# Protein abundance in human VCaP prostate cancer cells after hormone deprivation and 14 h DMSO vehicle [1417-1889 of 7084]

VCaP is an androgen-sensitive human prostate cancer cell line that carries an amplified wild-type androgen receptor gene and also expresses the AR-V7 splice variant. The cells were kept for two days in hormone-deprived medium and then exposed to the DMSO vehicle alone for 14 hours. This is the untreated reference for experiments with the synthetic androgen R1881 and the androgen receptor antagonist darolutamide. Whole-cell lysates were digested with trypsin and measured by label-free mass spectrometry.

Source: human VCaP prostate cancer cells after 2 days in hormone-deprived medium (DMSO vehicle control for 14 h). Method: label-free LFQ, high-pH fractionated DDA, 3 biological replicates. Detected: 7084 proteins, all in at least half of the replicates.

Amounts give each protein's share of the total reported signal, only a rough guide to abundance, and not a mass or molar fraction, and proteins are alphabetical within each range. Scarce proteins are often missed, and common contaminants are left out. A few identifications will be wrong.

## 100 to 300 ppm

| Gene | Description |
| --- | --- |
| AIMP1 | Aminoacyl tRNA synthase complex-interacting multifunctional protein 1 |
| ATP6V1H | V-type proton ATPase subunit H |
| BAG6 | Large proline-rich protein BAG6 |
| BMS1 | Ribosome biogenesis protein BMS1 homolog |
| CHORDC1 | Cysteine and histidine-rich domain-containing protein 1 |
| DBT | Lipoamide acyltransferase component of branched-chain alpha-keto acid dehydrogenase complex, mitochondrial |
| DCTN2 | Dynactin subunit 2 |
| DNAJC13 | DnaJ homolog subfamily C member 13 |
| FXR1 | RNA-binding protein FXR1 |
| GBE1 | 1,4-alpha-glucan-branching enzyme |
| GGH | Gamma-glutamyl hydrolase |
| GLS | Glutaminase kidney isoform, mitochondrial |
| IDH3G | Isocitrate dehydrogenase [NAD] subunit gamma, mitochondrial |
| IPO4 | Importin-4 |
| IPO9 | Importin-9 |
| KPNA1 | Importin subunit alpha-5 |
| KRI1 | Protein KRI1 homolog |
| LAMB1 | Laminin subunit beta-1 |
| LARS2 | Leucine--tRNA ligase, mitochondrial |
| MPI | Mannose-6-phosphate isomerase |
| MTOR | Serine/threonine-protein kinase mTOR |
| OTUD6B | Deubiquitinase OTUD6B |
| POLDIP3 | Polymerase delta-interacting protein 3 |
| PRKRA | Interferon-inducible double-stranded RNA-dependent protein kinase activator A |
| PRPS2 | Ribose-phosphate pyrophosphokinase 2 |
| PSAT1 | Phosphoserine aminotransferase |
| PSMB3 | Proteasome subunit beta type-3 |
| PURA | Transcriptional activator protein Pur-alpha |
| RAB21 | Ras-related protein Rab-21 |
| RANBP3 | Ran-binding protein 3 |
| RANGAP1 | Ran GTPase-activating protein 1 |
| RBM3 | RNA-binding protein 3 |
| RELA | Transcription factor p65 |
| RNF20 | E3 ubiquitin-protein ligase BRE1A |
| SAR1A | Small COPII coat GTPase SAR1A |
| SPATA20 | Spermatogenesis-associated protein 20 |
| STRBP | Spermatid perinuclear RNA-binding protein |
| TM9SF3 | Transmembrane 9 superfamily member 3 |
| TUBA4A | Tubulin alpha-4A chain |
| UQCR10 | Cytochrome b-c1 complex subunit 9 |
| UQCRQ | Cytochrome b-c1 complex subunit 8 |
| VAMP3 | Vesicle-associated membrane protein 3 |
| WDR18 | WD repeat-containing protein 18 |
| YARS2 | Tyrosine--tRNA ligase, mitochondrial |

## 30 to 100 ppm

| Gene | Protein |
| --- | --- |
| AACS | Acetoacetyl-CoA synthetase |
| AAGAB | Alpha- and gamma-adaptin-binding protein p34 |
| ABCB6 | ATP-binding cassette sub-family B member 6 |
| ABCF3 | ATP-binding cassette sub-family F member 3 |
| ACBD3 | Golgi resident protein GCP60 |
| ACP1 | Low molecular weight phosphotyrosine protein phosphatase |
| ACSM3 | Acyl-coenzyme A synthetase ACSM3, mitochondrial |
| ACSS2 | Acetyl-coenzyme A synthetase, cytoplasmic |
| AHCTF1 | Protein ELYS |
| AHCYL1 | S-adenosylhomocysteine hydrolase-like protein 1 |
| AKT2 | RAC-beta serine/threonine-protein kinase |
| ALDH3A2 | Aldehyde dehydrogenase family 3 member A2 |
| ALDOC | Fructose-bisphosphate aldolase C |
| ANKFY1 | Rabankyrin-5 |
| AP1M1 | AP-1 complex subunit mu-1 |
| AP1M2 | AP-1 complex subunit mu-2 |
| AP3B1 | AP-3 complex subunit beta-1 |
| AP3B2 | AP-3 complex subunit beta-2 |
| APP | Amyloid-beta precursor protein |
| ARF6 | ADP-ribosylation factor 6 |
| ARHGAP32 | Rho GTPase-activating protein 32 |
| ARHGAP6 | Rho GTPase-activating protein 6 |
| ARHGEF16 | Rho guanine nucleotide exchange factor 16 |
| ARID2 | AT-rich interactive domain-containing protein 2 |
| ARL1 | ADP-ribosylation factor-like protein 1 |
| ARL3 | ADP-ribosylation factor-like protein 3 |
| ARMC10 | Armadillo repeat-containing protein 10 |
| ARPC4 | Actin-related protein 2/3 complex subunit 4 |
| ATAD1 | Outer mitochondrial transmembrane helix translocase |
| ATP5F1D | ATP synthase F(1) complex subunit delta, mitochondrial |
| ATP5MJ | ATP synthase F(0) complex subunit j, mitochondrial |
| ATP6V0A1 | V-type proton ATPase 116 kDa subunit a 1 |
| ATP6V1C1 | V-type proton ATPase subunit C 1 |
| ATP8A1 | Phospholipid-transporting ATPase IA |
| BAIAP2 | BAR/IMD domain-containing adapter protein 2 |
| BAIAP2L1 | BAR/IMD domain-containing adapter protein 2-like 1 |
| BCCIP | BRCA2 and CDKN1A-interacting protein |
| BDH1 | D-beta-hydroxybutyrate dehydrogenase, mitochondrial |
| BIRC6 | Dual E2 ubiquitin-conjugating enzyme/E3 ubiquitin-protein ligase BIRC6 |
| BOLA2 | BolA-like protein 2 |
| BPTF | Nucleosome-remodeling factor subunit BPTF |
| BRD4 | Bromodomain-containing protein 4 |
| BTF3L4 | Transcription factor BTF3 homolog 4 |
| CADPS | Calcium-dependent secretion activator 1 |
| CASZ1 | Zinc finger protein castor homolog 1 |
| CCDC12 | Coiled-coil domain-containing protein 12 |
| CD276 | CD276 antigen |
| CDC42BPB | Serine/threonine-protein kinase MRCK beta |
| CDC73 | Parafibromin |
| CDKN2AIP | CDKN2A-interacting protein |
| CENPF | Centromere protein F |
| CHD2 | Chromodomain-helicase-DNA-binding protein 2 |
| CHD3 | Chromodomain-helicase-DNA-binding protein 3 |
| CHTOP | Chromatin target of PRMT1 protein |
| CNN3 | Calponin-3 |
| CNOT10 | CCR4-NOT transcription complex subunit 10 |
| CNOT3 | CCR4-NOT transcription complex subunit 3 |
| CNP | 2',3'-cyclic-nucleotide 3'-phosphodiesterase |
| CNPY2 | Protein canopy homolog 2 |
| COBLL1 | Cordon-bleu protein-like 1 |
| COPE | Coatomer subunit epsilon |
| CORO1C | Coronin-1C |
| COX5A | Cytochrome c oxidase subunit 5A, mitochondrial |
| COX5B | Cytochrome c oxidase subunit 5B, mitochondrial |
| CRK | Adapter molecule crk |
| CRKL | Crk-like protein |
| CRLF3 | Cytokine receptor-like factor 3 |
| CSK | Tyrosine-protein kinase CSK |
| CSNK2B | Casein kinase II subunit beta |
| CTBP2 | C-terminal-binding protein 2 |
| CUL1 | Cullin-1 |
| CUL2 | Cullin-2 |
| CUX1 | Homeobox protein cut-like 1 |
| CYB5R1 | NADH-cytochrome b5 reductase 1 |
| DAZAP1 | DAZ-associated protein 1 |
| DCUN1D1 | DCN1-like protein 1 |
| DDI2 | Protein DDI1 homolog 2 |
| DDRGK1 | DDRGK domain-containing protein 1 |
| DDX24 | ATP-dependent RNA helicase DDX24 |
| DDX27 | Probable ATP-dependent RNA helicase DDX27 |
| DDX47 | Probable ATP-dependent RNA helicase DDX47 |
| DDX56 | Probable ATP-dependent RNA helicase DDX56 |
| DENND4C | DENN domain-containing protein 4C |
| DHTKD1 | 2-oxoadipate dehydrogenase complex component E1 |
| DHX29 | ATP-dependent RNA helicase DHX29 |
| DHX36 | ATP-dependent DNA/RNA helicase DHX36 |
| DLG1 | Disks large homolog 1 |
| DMXL1 | DmX-like protein 1 |
| DNAJA2 | DnaJ homolog subfamily A member 2 |
| DNAJA4 | DnaJ homolog subfamily A member 4 |
| DNAJC9 | DnaJ homolog subfamily C member 9 |
| DNPEP | Aspartyl aminopeptidase |
| DPYSL3 | Dihydropyrimidinase-related protein 3 |
| DSG2 | Desmoglein-2 |
| DUT | Deoxyuridine 5'-triphosphate nucleotidohydrolase, mitochondrial |
| EDC4 | Enhancer of mRNA-decapping protein 4 |
| EFL1 | Elongation factor-like GTPase 1 |
| EIF2AK2 | Interferon-induced, double-stranded RNA-activated protein kinase |
| EIF2B3 | Translation initiation factor eIF2B subunit gamma |
| EIF2B4 | Translation initiation factor eIF2B subunit delta |
| EIF3D | Eukaryotic translation initiation factor 3 subunit D |
| EIF6 | Eukaryotic translation initiation factor 6 |
| ELOB | Elongin-B |
| ELP1 | Elongator complex protein 1 |
| EMC1 | ER membrane protein complex subunit 1 |
| EMG1 | Ribosomal RNA small subunit methyltransferase NEP1 |
| ENDOD1 | Endonuclease domain-containing 1 protein |
| ENO2 | Gamma-enolase |
| ENOPH1 | Enolase-phosphatase E1 |
| ENSP00000264193.2 |  |
| ENSP00000353094.6 |  |
| ENSP00000355086.4 |  |
| ENSP00000366783.7 |  |
| ENSP00000382297.4 |  |
| ENSP00000431482.1 |  |
| ENSP00000453007.1 |  |
| ENSP00000464087.1 |  |
| ENSP00000489051.1 |  |
| ENSP00000493897.1 |  |
| EPHX2 | Bifunctional epoxide hydrolase 2 |
| EPM2AIP1 | EPM2A-interacting protein 1 |
| EPS15 | Epidermal growth factor receptor substrate 15 |
| EXOC4 | Exocyst complex component 4 |
| FAM83H | Protein FAM83H |
| FAM91A1 | Protein FAM91A1 |
| FECH | Ferrochelatase, mitochondrial |
| FKBP1A | Peptidyl-prolyl cis-trans isomerase FKBP1A |
| FKBP2 | Peptidyl-prolyl cis-trans isomerase FKBP2 |
| FNBP1L | Formin-binding protein 1-like |
| FOXK1 | Forkhead box protein K1 |
| FOXP1 | Forkhead box protein P1 |
| FSTL1 | Follistatin-related protein 1 |
| FXR2 | RNA-binding protein FXR2 |
| G6PD | Glucose-6-phosphate 1-dehydrogenase |
| GAPVD1 | GTPase-activating protein and VPS9 domain-containing protein 1 |
| GEMIN5 | Gem-associated protein 5 |
| GIT1 | ARF GTPase-activating protein GIT1 |
| GMPPB | Mannose-1-phosphate guanylyltransferase catalytic subunit beta |
| GNA13 | Guanine nucleotide-binding protein subunit alpha-13 |
| GNAQ | Guanine nucleotide-binding protein G(q) subunit alpha |
| GNPDA1 | Glucosamine-6-phosphate deaminase 1 |
| GNPNAT1 | Glucosamine 6-phosphate N-acetyltransferase |
| GOLIM4 | Golgi integral membrane protein 4 |
| GRHL2 | Grainyhead-like protein 2 homolog |
| GRK2 | Beta-adrenergic receptor kinase 1 |
| GSTK1 | Glutathione S-transferase kappa 1 |
| GTF3C4 | General transcription factor 3C polypeptide 4 |
| GTPBP10 | GTP-binding protein 10 |
| GYS1 | Glycogen [starch] synthase, muscle |
| HDAC2 | Histone deacetylase 2 |
| HDHD2 | Haloacid dehalogenase-like hydrolase domain-containing protein 2 |
| HEBP2 | Heme-binding protein 2 |
| HGH1 | Protein HGH1 homolog |
| HIBCH | 3-hydroxyisobutyryl-CoA hydrolase, mitochondrial |
| HID1 | Protein HID1 |
| HMBS | Porphobilinogen deaminase |
| HMGB3 | High mobility group protein B3 |
| HNRNPH2 | Heterogeneous nuclear ribonucleoprotein H2 |
| HOOK1 | Protein Hook homolog 1 |
| HSPBP1 | Hsp70-binding protein 1 |
| IAH1 | Isoamyl acetate-hydrolyzing esterase 1 homolog |
| IDE | Insulin-degrading enzyme |
| IMPA1 | Inositol monophosphatase 1 |
| INTS7 | Integrator complex subunit 7 |
| IRS2 | Insulin receptor substrate 2 |
| ISOC2 | Isochorismatase domain-containing protein 2 |
| IST1 | IST1 homolog |
| ISYNA1 | Inositol-3-phosphate synthase 1 |
| ITGAV | Integrin alpha-V |
| ITPA | Inosine triphosphate pyrophosphatase |
| ITPR3 | Inositol 1,4,5-trisphosphate-gated calcium channel ITPR3 |
| KATNAL2 | Katanin p60 ATPase-containing subunit A-like 2 |
| KGD4 | Alpha-ketoglutarate dehydrogenase component 4 |
| KIF2A | Kinesin-like protein KIF2A |
| KPNA4 | Importin subunit alpha-3 |
| L2HGDH | L-2-hydroxyglutarate dehydrogenase, mitochondrial |
| LAD1 | Ladinin-1 |
| LAMA5 | Laminin subunit alpha-5 |
| LAMC1 | Laminin subunit gamma-1 |
| LAMTOR4 | Ragulator complex protein LAMTOR4 |
| LAS1L | Ribosomal biogenesis protein LAS1L |
| LCP1 | Plastin-2 |
| LEMD2 | LEM domain-containing protein 2 |
| LSM14A | Protein LSM14 homolog A |
| MAPK1 | Mitogen-activated protein kinase 1 |
| MAPT | Microtubule-associated protein tau |
| MAVS | Mitochondrial antiviral-signaling protein |
| MBOAT7 | Membrane-bound acylglycerophosphatidylinositol O-acyltransferase MBOAT7 |
| MCTS1 | Malignant T-cell-amplified sequence 1 |
| MED17 | Mediator of RNA polymerase II transcription subunit 17 |
| MEPCE | 7SK snRNA methylphosphate capping enzyme |
| MESD | LRP chaperone MESD |
| MMUT | Methylmalonyl-CoA mutase, mitochondrial |
| MON2 | Protein MON2 homolog |
| MOV10 | Helicase MOV-10 |
| MRPL11 | Large ribosomal subunit protein uL11m |
| MRPL13 | Large ribosomal subunit protein uL13m |
| MRPL17 | Large ribosomal subunit protein bL17m |
| MRPL19 | Large ribosomal subunit protein bL19m |
| MRPL21 | Large ribosomal subunit protein bL21m |
| MRPL28 | Large ribosomal subunit protein bL28m |
| MRPL3 | Large ribosomal subunit protein uL3m |
| MRPL38 | Large ribosomal subunit protein mL38 |
| MRPL4 | Large ribosomal subunit protein uL4m |
| MRPL41 | Large ribosomal subunit protein mL41 |
| MRPL9 | Large ribosomal subunit protein bL9m |
| MRPS22 | Small ribosomal subunit protein mS22 |
| MRPS23 | Small ribosomal subunit protein mS23 |
| MRPS27 | Small ribosomal subunit protein mS27 |
| MRPS34 | Small ribosomal subunit protein mS34 |
| MRPS35 | Small ribosomal subunit protein mS35 |
| MRPS5 | Small ribosomal subunit protein uS5m |
| MRPS7 | Small ribosomal subunit protein uS7m |
| MRPS9 | Small ribosomal subunit protein uS9m |
| MSI2 | RNA-binding protein Musashi homolog 2 |
| MTA2 | Metastasis-associated protein MTA2 |
| MTARC1 | Mitochondrial amidoxime-reducing component 1 |
| MTX1 | Metaxin-1 |
| MTX2 | Metaxin-2 |
| MYCBP | c-Myc-binding protein |
| MYG1 | MYG1 exonuclease |
| N4BP2L2 | NEDD4-binding protein 2-like 2 |
| NAA16 | N-alpha-acetyltransferase 16, NatA auxiliary subunit |
| NAA50 | N-alpha-acetyltransferase 50 |
| NANS | N-acetylneuraminate-9-phosphate synthase |
| NAPRT | Nicotinate phosphoribosyltransferase |
| NARS2 | Asparaginyl-tRNA synthetase |
| NBAS | NBAS subunit of NRZ tethering complex |
| NCLN | BOS complex subunit NCLN |
| NCOR1 | Nuclear receptor corepressor 1 |
| NDRG3 | Protein NDRG3 |
| NDUFA8 | NADH dehydrogenase [ubiquinone] 1 alpha subcomplex subunit 8 |
| NDUFAF2 | NADH dehydrogenase [ubiquinone] 1 alpha subcomplex assembly factor 2 |
| NDUFB10 | NADH dehydrogenase [ubiquinone] 1 beta subcomplex subunit 10 |
| NDUFB7 | NADH dehydrogenase [ubiquinone] 1 beta subcomplex subunit 7 |
| NDUFS4 | NADH dehydrogenase [ubiquinone] iron-sulfur protein 4, mitochondrial |
| NDUFS8 | NADH dehydrogenase [ubiquinone] iron-sulfur protein 8, mitochondrial |
| NFIX | Nuclear factor 1 X-type |
| NIP7 | 60S ribosome subunit biogenesis protein NIP7 homolog |
| NIPBL | Nipped-B-like protein |
| NIPSNAP3A | Protein NipSnap homolog 3A |
| NISCH | Nischarin |
| NLE1 | Notchless protein homolog 1 |
| NOC3L | Nucleolar complex protein 3 homolog |
| NOC4L | Nucleolar complex protein 4 homolog |
| NOL10 | Nucleolar protein 10 |
| NOL6 | Nucleolar protein 6 |
| NOMO2/NOMO3 | BOS complex subunit NOMO2 |
| NOP14 | Nucleolar protein 14 |
| NRBP1 | Nuclear receptor-binding protein |
| NRDC | Nardilysin |
| NSRP1 | Nuclear speckle splicing regulatory protein 1 |
| NT5DC2 | 5'-nucleotidase domain-containing protein 2 |
| NUP107 | Nuclear pore complex protein Nup107 |
| NUP188 | Nucleoporin NUP188 |
| NUP50 | Nuclear pore complex protein Nup50 |
| NUP58 | Nucleoporin p58/p45 |
| NUP62 | Nuclear pore glycoprotein p62 |
| NUP85 | Nuclear pore complex protein Nup85 |
| NXF1 | Nuclear RNA export factor 1 |
| OCIAD1 | OCIA domain-containing protein 1 |
| OCIAD2 | OCIA domain-containing protein 2 |
| OGA | Protein O-GlcNAcase |
| OGT | UDP-N-acetylglucosamine--peptide N-acetylglucosaminyltransferase 110 kDa subunit |
| ORC3 | Origin recognition complex subunit 3 |
| PALM2AKAP2 | PALM2-AKAP2 fusion protein |
| PALS2 | Protein PALS2 |
| PAXBP1 | PAX3- and PAX7-binding protein 1 |
| PAXX | Protein PAXX |
| PCCA | Propionyl-CoA carboxylase alpha chain, mitochondrial |
| PCYT2 | Ethanolamine-phosphate cytidylyltransferase |
| PDXDC1 | Pyridoxal-dependent decarboxylase domain-containing protein 1 |
| PDXK | Pyridoxal kinase |
| PEF1 | Peflin |
| PFAS | Phosphoribosylformylglycinamidine synthase |
| PFDN6 | Prefoldin subunit 6 |
| PFKP | ATP-dependent 6-phosphofructokinase, platelet type |
| PHF6 | PHD finger protein 6 |
| PI4KA | Phosphatidylinositol 4-kinase alpha |
| PIK3CB | Phosphatidylinositol 4,5-bisphosphate 3-kinase catalytic subunit beta isoform |
| PKN2 | Serine/threonine-protein kinase N2 |
| PKP1 | Plakophilin-1 |
| PLCB4 | 1-phosphatidylinositol 4,5-bisphosphate phosphodiesterase beta-4 |
| PLRG1 | Pleiotropic regulator 1 |
| PLS1 | Plastin-1 |
| PML | Protein PML |
| POLR1A | DNA-directed RNA polymerase I subunit RPA1 |
| POLR2H | DNA-directed RNA polymerases I, II, and III subunit RPABC3 |
| POP1 | Ribonucleases P/MRP protein subunit POP1 |
| POR | NADPH--cytochrome P450 reductase |
| PPFIA1 | Liprin-alpha-1 |
| PPIF | Peptidyl-prolyl cis-trans isomerase F, mitochondrial |
| PPIL4 | Peptidyl-prolyl cis-trans isomerase-like 4 |
| PPME1 | Protein phosphatase methylesterase 1 |
| PPP4R3A | Serine/threonine-protein phosphatase 4 regulatory subunit 3A |
| PPT1 | Palmitoyl-protein thioesterase 1 |
| PRCP | Lysosomal Pro-X carboxypeptidase |
| PRP4K | Serine/threonine-protein kinase PRP4 homolog |
| PRXL2A | Peroxiredoxin-like 2A |
| PSMB4 | Proteasome subunit beta type-4 |
| PSME3 | Proteasome activator complex subunit 3 |
| PTBP3 | Polypyrimidine tract-binding protein 3 |
| PTGR2 | Prostaglandin reductase 2 |
| PTPN6 | Tyrosine-protein phosphatase non-receptor type 6 |
| PURB | Transcriptional regulator protein Pur-beta |
| PYCR2 | Pyrroline-5-carboxylate reductase 2 |
| QRICH1 | Transcriptional regulator QRICH1 |
| RAB35 | Ras-related protein Rab-35 |
| RAB4A | Ras-related protein Rab-4A |
| RAB5A | Ras-related protein Rab-5A |
| RAB8B | Ras-related protein Rab-8B |
| RABGAP1 | Rab GTPase-activating protein 1 |
| RABGAP1L | Rab GTPase-activating protein 1-like |
| RALB | Ras-related protein Ral-B |
| RBBP6 | E3 ubiquitin-protein ligase RBBP6 |
| RBM28 | RNA-binding protein 28 |
| RBM47 | RNA-binding protein 47 |
| REEP5 | Receptor expression-enhancing protein 5 |
| RFC1 | Replication factor C subunit 1 |
| RIF1 | Telomere-associated protein RIF1 |
| RNPS1 | RNA-binding protein with serine-rich domain 1 |
| ROCK2 | Rho-associated protein kinase 2 |
| RPA2 | Replication protein A 32 kDa subunit |
| RPF2 | Ribosome production factor 2 homolog |
| RPL36AL | Ribosomal protein eL42-like |
| RPRD2 | Regulation of nuclear pre-mRNA domain-containing protein 2 |
| RPS10 | Small ribosomal subunit protein eS10 |
| RPS29 | Small ribosomal subunit protein uS14 |
| RPS4Y1 | Small ribosomal subunit protein eS4, Y isoform 1 |
| RPS6KA3 | Ribosomal protein S6 kinase alpha-3 |
| RRM2B | Ribonucleoside-diphosphate reductase subunit M2 B |
| RRP1 | Ribosomal RNA processing protein 1 homolog A |
| RRS1 | Ribosome biogenesis regulatory protein homolog |
| RTN4 | Reticulon-4 |
| SACS | Sacsin |
| SARS2 | Serine--tRNA ligase, mitochondrial |
| SCAF8 | SR-related and CTD-associated factor 8 |
| SCO1 | Protein SCO1 homolog, mitochondrial |
| SEC63 | Translocation protein SEC63 homolog |
| SHTN1 | Shootin-1 |
| SI | Sucrase-isomaltase, intestinal |
| SKP1 | S-phase kinase-associated protein 1 |
| SLTM | SAFB-like transcription modulator |
| SMARCA2 | SWI/SNF-related matrix-associated actin-dependent regulator of chromatin subfamily A member 2 |
| SMC4 | Structural maintenance of chromosomes protein 4 |
| SNAP23 | Synaptosomal-associated protein 23 |
| SNX27 | Sorting nexin-27 |
| SP3 | Transcription factor Sp3 |
| SPAG9 | C-Jun-amino-terminal kinase-interacting protein 4 |
| SPIN1 | Spindlin-1 |
| SPRYD4 | SPRY domain-containing protein 4 |
| SREK1 | Splicing regulatory glutamine/lysine-rich protein 1 |
| SRM | Spermidine synthase |
| SRP19 | Signal recognition particle 19 kDa protein |
| SRRM1 | Serine/arginine repetitive matrix protein 1 |
| SRSF11 | Serine/arginine-rich splicing factor 11 |
| SRSF5 | Serine/arginine-rich splicing factor 5 |
| STAG1 | Cohesin subunit SA-1 |
| STAG2 | Cohesin subunit SA-2 |
| STAU1 | Double-stranded RNA-binding protein Staufen homolog 1 |
| STK24 | Serine/threonine-protein kinase 24 |
| STT3B | Dolichyl-diphosphooligosaccharide--protein glycosyltransferase subunit STT3B |
| SUGP2 | SURP and G-patch domain-containing protein 2 |
| SUGT1 | Protein SGT1 homolog |
| SUN2 | SUN domain-containing protein 2 |
| SUPV3L1 | ATP-dependent RNA helicase SUPV3L1, mitochondrial |
| SYNRG | Synergin gamma |
| SYPL1 | Synaptophysin-like protein 1 |
| TBC1D5 | TBC1 domain family member 5 |
| TBCD | Tubulin-specific chaperone D |
| TBL1XR1 | F-box-like/WD repeat-containing protein TBL1XR1 |
| TBL3 | Transducin beta-like protein 3 |
| TDRD1 | Tudor domain-containing protein 1 |
| TES | Testin |
| TEX10 | Testis-expressed protein 10 |
| THNSL1 | Threonine synthase-like 1 |
| THOC1 | THO complex subunit 1 |
| THOC6 | THO complex subunit 6 |
| THUMPD1 | THUMP domain-containing protein 1 |
| THYN1 | Thymocyte nuclear protein 1 |
| TM9SF2 | Transmembrane 9 superfamily member 2 |
| TMCO1 | Calcium load-activated calcium channel |
| TMED4 | Transmembrane emp24 domain-containing protein 4 |
| TMED9 | Transmembrane emp24 domain-containing protein 9 |
| TMEM33 | Transmembrane protein 33 |
| TMEM9 | Proton-transporting V-type ATPase complex assembly regulator TMEM9 |
| TMOD3 | Tropomodulin-3 |
| TMT1A | Thiol S-methyltransferase TMT1A |
| TNKS1BP1 | 182 kDa tankyrase-1-binding protein |
| TOLLIP | Toll-interacting protein |
| TRA2A | Transformer-2 protein homolog alpha |
| TRIR | Telomerase RNA component interacting RNase |
| TRMT6 | tRNA (adenine(58)-N(1))-methyltransferase non-catalytic subunit TRM6 |
| TSNAX | Translin-associated protein X |
| TSPO | Translocator protein |
| TSR1 | Pre-rRNA-processing protein TSR1 homolog |
| TTC19 | Tetratricopeptide repeat protein 19, mitochondrial |
| TXNDC17 | Thioredoxin domain-containing protein 17 |
| TXNDC5 | Thioredoxin domain-containing protein 5 |
| UBE2O | (E3-independent) E2 ubiquitin-conjugating enzyme |
| UBE3A | Ubiquitin-protein ligase E3A |
| UBE3C | Ubiquitin-protein ligase E3C |
| UBR5 | E3 ubiquitin-protein ligase UBR5 |
| UPF2 | Regulator of nonsense transcripts 2 |
| USP28 | Ubiquitin carboxyl-terminal hydrolase 28 |
| USP39 | Ubiquitin carboxyl-terminal hydrolase 39 |
| USP47 | Ubiquitin carboxyl-terminal hydrolase 47 |
| UTP14A | U3 small nucleolar RNA-associated protein 14 homolog A |
| UTP15 | U3 small nucleolar RNA-associated protein 15 homolog |
| UVSSA | UV-stimulated scaffold protein A |
| VAV2 | Guanine nucleotide exchange factor VAV2 |
| VBP1 | Prefoldin subunit 3 |
| WDR11 | WD repeat-containing protein 11 |
| WDR3 | WD repeat-containing protein 3 |
| WDR82 | WD repeat-containing protein 82 |
| WIZ | Protein Wiz |
| WNK2 | Serine/threonine-protein kinase WNK2 |
| XPNPEP1 | Xaa-Pro aminopeptidase 1 |
| XPOT | Exportin-T |
| XRN1 | 5'-3' exoribonuclease 1 |
| YTHDC1 | YTH domain-containing protein 1 |
| YTHDF2 | YTH domain-containing family protein 2 |
| YWHAH | 14-3-3 protein eta |
| ZC3H13 | Zinc finger CCCH domain-containing protein 13 |
| ZC3HAV1 | Zinc finger CCCH-type antiviral protein 1 |
| ZC3HAV1L | Zinc finger CCCH-type antiviral protein 1-like |
| ZFR | Zinc finger RNA-binding protein |
| ZNF207 | BUB3-interacting and GLEBS motif-containing protein ZNF207 |
| ZNF326 | DBIRD complex subunit ZNF326 |